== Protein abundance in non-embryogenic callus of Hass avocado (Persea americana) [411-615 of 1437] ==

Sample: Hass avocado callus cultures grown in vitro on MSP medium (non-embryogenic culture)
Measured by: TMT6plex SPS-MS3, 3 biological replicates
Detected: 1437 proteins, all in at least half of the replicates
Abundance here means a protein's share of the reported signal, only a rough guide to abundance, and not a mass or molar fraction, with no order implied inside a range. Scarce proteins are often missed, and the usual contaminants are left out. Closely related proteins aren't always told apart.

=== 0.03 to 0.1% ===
AnLuUN003406 (translocon at the inner envelope membrane of chloroplasts 110)
AnLuUN006495 (N-acetylglucosamine-1-phosphate uridylyltransferase 1)
AnLuUN007316 (Tetratricopeptide repeat (TPR)-like superfamily protein)
AnLuUN007532 (LOCATED IN: cytosol)
AnLuUN008448 (Glycosyl hydrolases family 31 protein)
AnLuUN011891 (Tetratricopeptide repeat (TPR)-like superfamily protein)
AnLuUN013096 (Nuclear transport factor 2 (NTF2) family protein with RNA binding (RRM-RBD-RNP motifs) domain)
AnLuUN014492 (acylaminoacyl-peptidase-related)
AnLuUN014864 (nucleotide transporter 1)
AnLuUN015346 (RNA-binding (RRM/RBD/RNP motifs) family protein)
AnLuUN015848 (RNA helicase family protein)
AnLuUN016996 (Cysteine proteinases superfamily protein)
AnLuUN018805 (dicarboxylate transport 2.1)
AnLuUN020328 (ubiquitin family protein)
AnLuUN020396 (chlorsulfuron/imidazolinone resistant 1)
AnLuUN022696 (10-formyltetrahydrofolate synthetase)
AnLuUN024763 (RAB GTPase homolog A5B)
AnLuUN025500 (2-isopropylmalate synthase 1)
AnLuUN025657 (Outer membrane OMP85 family protein)
AnLuUN026827 (Protein of unknown function (DUF3411))
AnLuUN028065 (malate dehydrogenase)
AnLuUN028617 (alanine-2-oxoglutarate aminotransferase 2)
AnLuUN029480 (phosphofructokinase 5)
AnLuUN033924 (GMP synthase (glutamine-hydrolyzing), putative / glutamine amidotransferase, putative)
AnLuUN037278 (Mitochondrial substrate carrier family protein)
AnLuUN038565 (ubiquitin-specific protease 6)
AnLuUN038739 (ATP sulfurylase 1)
AnLuUN038755 (unknown protein)
AnLuUN040913 (BCL-2-associated athanogene 7)
AnLuUN042184 (seryl-tRNA synthetase / serine--tRNA ligase)
AnLuUN042785 (Plant stearoyl-acyl-carrier-protein desaturase family protein)
AnLuUN044592 (diaminopimelate epimerase family protein)
AnLuUN044830 (Coproporphyrinogen III oxidase)
AnLuUN048678 (Alba DNA/RNA-binding protein)
AnLuUN048811 (general regulatory factor 12)
AnLuUN050503 (Oligosaccharyltransferase complex/magnesium transporter family protein)
AnLuUN051316 (Aldolase-type TIM barrel family protein)
AnLuUN052309 (Thiolase family protein)
AnLuUN052851 (binding to TOMV RNA 1L (long form))
AnLuUN056725 (NAD(P)-binding Rossmann-fold superfamily protein)
AnLuUN057894 (Aluminium induced protein with YGL and LRDR motifs)
AnLuUN058000 (Microsomal signal peptidase 25 kDa subunit (SPC25))
AnLuUN058522 (glutathione S-transferase TAU 19)
AnLuUN066187 (2-cysteine peroxiredoxin B)
AnLuUN066573 (Disease resistance-responsive (dirigent-like protein) family protein)
AnLuUN066871 (methylthioadenosine nucleosidase 1)
AnLuUN068019 (regulatory particle non-ATPase 12A)
AnLuUN083866 (Ribosomal protein L19e family protein)
AnLuUN086135 (Small nuclear ribonucleoprotein family protein)
AnLuUN093209 (Cytochrome bd ubiquinol oxidase, 14kDa subunit)
drymUN000660 (TOPLESS-related 1)
drymUN001390 (trehalose-phosphatase/synthase 7)
drymUN001738 (dynamin-like 3)
drymUN003620 (P-loop containing nucleoside triphosphate hydrolases superfamily protein)
drymUN004107 (acyl-CoA dehydrogenase-related)
drymUN005431 (KH domain-containing protein)
drymUN005994 (XS domain-containing protein / XS zinc finger domain-containing protein-related)
drymUN006129 (FAD-dependent oxidoreductase family protein)
drymUN008069 (La protein 1)
drymUN009247 (RNA-binding KH domain-containing protein)
drymUN009597 (aldehyde dehydrogenase 5F1)
drymUN010676
drymUN012610 (RNA-binding (RRM/RBD/RNP motifs) family protein with retrovirus zinc finger-like domain)
drymUN013105 (HXXXD-type acyl-transferase family protein)
drymUN013487 (isocitrate dehydrogenase 1)
drymUN014696 (regulatory particle triple-A ATPase 6A)
drymUN015032
drymUN015506 (isocitrate dehydrogenase V)
drymUN024293 (annexin 5)
drymUN025358 (Ribonuclease E inhibitor RraA/Dimethylmenaquinone methyltransferase)
drymUN027849 (glutathione S-transferase tau 7)
drymUN031088 (glutathione peroxidase 6)
drymUN037520 (SIN3 associated polypeptide P18)
drymUN037626 (Adenine nucleotide alpha hydrolases-like superfamily protein)
DryUN00446 (cellular apoptosis susceptibility protein, putative / importin-alpha re-exporter, putative)
DryUN00547 (aminopeptidase M1)
DryUN00817 (sucrose synthase 3)
DryUN00872 (protein phosphatase 2A subunit A2)
DryUN01514 (AMP-dependent synthetase and ligase family protein)
DryUN01841 (NADH-ubiquinone dehydrogenase, mitochondrial, putative)
DryUN02370 (poly(A)-binding protein 5)
DryUN02373 (cytochrome P450, family 86, subfamily A, polypeptide 8)
DryUN02436 (catalase 2)
DryUN03577 (FKBP-type peptidyl-prolyl cis-trans isomerase family protein)
DryUN03714 (protein phosphatase 5.2)
DryUN04075 (proteasome family protein)
DryUN06261 (phosphatase-related)
DryUN06456 (homogentisate 1,2-dioxygenase)
DryUN06723 (cystathionine beta-lyase)
DryUN07286 (Pyridoxal-dependent decarboxylase family protein)
DryUN08570 (glutamate dehydrogenase 2)
DryUN08601 (U2 small nuclear ribonucleoprotein A)
DryUN09023 (unknown protein)
DryUN09119 (RNA-binding (RRM/RBD/RNP motifs) family protein)
DryUN09361 (DNAJ homologue 3)
DryUN10061 (Protein of unknown function (DUF3411))
DryUN11317 (NAD(P)-linked oxidoreductase superfamily protein)
DryUN15666 (pyrophosphorylase 6)
DryUN15669 (Phosphate-responsive 1 family protein)
DryUN16854 (Mitochondrial import inner membrane translocase subunit Tim17/Tim22/Tim23 family protein)
DryUN18189 (Calcium-binding EF-hand family protein)
DryUN19319 (Inositol monophosphatase family protein)
DryUN20845 (RmlC-like cupins superfamily protein)
DryUN21559 (glutathione S-transferase phi 8)
DryUN22430 (proteasome beta subunit C1)
DryUN22635 (Glycoprotein membrane precursor GPI-anchored)
DryUN23126 (triosephosphate isomerase)
DryUN24039 (NADH-ubiquinone oxidoreductase-related)
DryUN28659 (breast basic conserved 1)
DryUN28863 (Ribosomal protein L18ae/LX family protein)
DryUN30163 (Ribosomal protein S19e family protein)
DryUN33680 (Calcium-binding EF-hand family protein)
DryUN48038 (Ribosomal protein S25 family protein)
DryUN49396 (homolog of anti-oxidant 1)
FuEuUN000404 (damaged DNA binding protein 1A)
FuEuUN004019 (Tetratricopeptide repeat (TPR)-like superfamily protein)
FuEuUN006658
FuEuUN006737 (heat shock protein 70B)
FuEuUN006748 (succinate dehydrogenase 1-1)
FuEuUN008609 (L-Aspartase-like family protein)
FuEuUN017809 (N-terminal nucleophile aminohydrolases (Ntn hydrolases) superfamily protein)
FuEuUN019378 (RAB GTPase homolog A1F)
FuEuUN020728 (alpha/beta-Hydrolases superfamily protein)
FuEuUN022171 (Ribosomal protein L16p/L10e family protein)
FuEuUN022493 (P-loop containing nucleoside triphosphate hydrolases superfamily protein)
FuEuUN022658 (N-terminal nucleophile aminohydrolases (Ntn hydrolases) superfamily protein)
FuEuUN022908 (thioredoxin M-type 4)
FuEuUN024232 (Ribosomal protein L7Ae/L30e/S12e/Gadd45 family protein)
FuEuUN024688 (cytochrome B5 isoform B)
FuEuUN025201 (Ribosomal protein L2 family)
FuEuUN028645
hassUN002274 (heat shock protein 101)
hassUN002653 (RNA-binding KH domain-containing protein)
hassUN003639 (eukaryotic translation initiation factor 3C)
hassUN006008 (dynamin-like protein)
hassUN006328 (AMP-dependent synthetase and ligase family protein)
hassUN007343 (TCP-1/cpn60 chaperonin family protein)
hassUN008767 (Pentatricopeptide repeat (PPR) superfamily protein)
hassUN010068 (Pyridoxal phosphate (PLP)-dependent transferases superfamily protein)
hassUN010393 (26S proteasome AAA-ATPase subunit RPT5B)
hassUN010577 (P-loop containing nucleoside triphosphate hydrolases superfamily protein)
hassUN010958 (Pyridoxal phosphate (PLP)-dependent transferases superfamily protein)
hassUN011252 (FUNCTIONS IN: molecular_function unknown)
hassUN012011 (NADH:cytochrome B5 reductase 1)
hassUN013244 (aspartate aminotransferase)
hassUN013838 (glutamine synthetase 2)
hassUN015269 (GroES-like zinc-binding alcohol dehydrogenase family protein)
hassUN018074 (UDP-D-apiose/UDP-D-xylose synthase 2)
hassUN018685 (P-loop containing nucleoside triphosphate hydrolases superfamily protein)
hassUN022377 (Peroxidase superfamily protein)
hassUN024132 (transducin family protein / WD-40 repeat family protein)
hassUN026759 (ACT domain-containing protein)
hassUN030446 (unknown protein)
hassUN032608 (peroxisomal NAD-malate dehydrogenase 1)
hassUN034849 (prefoldin 5)
hassUN039550 (translocase outer membrane 20-2)
hassUN060996 (Ribosomal L22e protein family)
PA10002634_Hass (Glyoxalase/Bleomycin resistance protein/Dioxygenase superfamily protein)
PA10002723_Hass (SEC14 cytosolic factor family protein / phosphoglyceride transfer family protein)
PA10003155 (unknown protein)
PA10003792 (casein kinase alpha 1)
PA10004118 (osmotin 34)
PA10004297_Hass (Haloacid dehalogenase-like hydrolase (HAD) superfamily protein)
PA10004860_Hass (heat shock protein 70 (Hsp 70) family protein)
PA10006029 (RP non-ATPase subunit 8A)
PA10006212_Hass (UDP-glucosyl transferase 73B5)
PA10006233 (Serine carboxypeptidase S28 family protein)
PA10007184 (Serine carboxypeptidase S28 family protein)
PA10011611_Hass (U5 small nuclear ribonucleoprotein helicase, putative)
PA10012797_Hass (cullin-associated and neddylation dissociated)
PA10013255_Hass (NagB/RpiA/CoA transferase-like superfamily protein)
PA10014086_Hass (GHMP kinase family protein)
PA10015724 (ssDNA-binding transcriptional regulator)
PA10023929 (RAN GTPase activating protein 1)
PA10024512_Hass (RNA binding)
PA10025424_Hass (Glycosyl hydrolase family 85)
PA10039431_Hass (HXXXD-type acyl-transferase family protein)
PA10048435 (Plant stearoyl-acyl-carrier-protein desaturase family protein)
SusUN002749 (glutamine-tRNA ligase, putative / glutaminyl-tRNA synthetase, putative / GlnRS, putative)
SusUN004286 (acyl-CoA oxidase 1)
SusUN005635 (ENTH/ANTH/VHS superfamily protein)
SusUN030553 (rotamase cyclophilin 2)
SusUN035036 (cobalt ion binding)
SusUN106907 (Serine protease inhibitor, potato inhibitor I-type family protein)
TolUN001607 (Argonaute family protein)
TolUN004070 (AAA-type ATPase family protein)
TolUN004921 (DYNAMIN-like 1E)
TolUN005810 (GTP binding Elongation factor Tu family protein)
TolUN006379 (aldehyde dehydrogenase 12A1)
TolUN007124 (NAD(P)H dehydrogenase B2)
TolUN007445 (ureidoglycolate amidohydrolase)
TolUN009314 (ACT domain-containing small subunit of acetolactate synthase protein)
TolUN035231 (Tautomerase/MIF superfamily protein)
TolUN035235 (Nucleic acid-binding, OB-fold-like protein)
UN000984_Accession02 (26S proteasome regulatory complex, non-ATPase subcomplex, Rpn2/Psmd1 subunit)
UN000999_Accession01 (Coatomer, beta' subunit)
UN001152_Accession02 (presequence protease 1)
UN001613_Accession02 (pre-mRNA-processing protein 40A)
UN002568_Accession02 (1,2-alpha-L-fucosidases)
UN006623_Accession01 (phenylalanyl-tRNA synthetase, putative / phenylalanine--tRNA ligase, putative)
UN010741_Accession01 (Nuclear pore localisation protein NPL4)
UN022989_Accession02 (N-acetyl-l-glutamate kinase)
UN02578_Drymifolia (Glucose-methanol-choline (GMC) oxidoreductase family protein)
UN027084_Accession02 (Quinone reductase family protein)
UN042178_Accession01 (translationally controlled tumor protein)